Bacteroides thetaiotaomicron DUF3805 domain-containing protein (BT_1480)

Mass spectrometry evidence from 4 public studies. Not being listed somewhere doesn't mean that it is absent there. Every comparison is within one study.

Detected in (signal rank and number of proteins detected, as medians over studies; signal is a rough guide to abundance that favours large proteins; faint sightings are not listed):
cultured cells | rank 820 of 1900 (4 studies, 560 to 1400)
cultured cells (Bacteroides thetaiotaomicron with Agathobacter rectalis) | rank 860 of 2000 (1 study)

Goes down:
Bacteroides thetaiotaomicron VPI-5482 cultures in minimal medium; egg-white protein vs glucose as sole carbon source: 1.7x (n=3)
Bacteroides thetaiotaomicron VPI-5482 cultures in minimal medium; soy protein vs glucose as sole carbon source: 2x (n=3)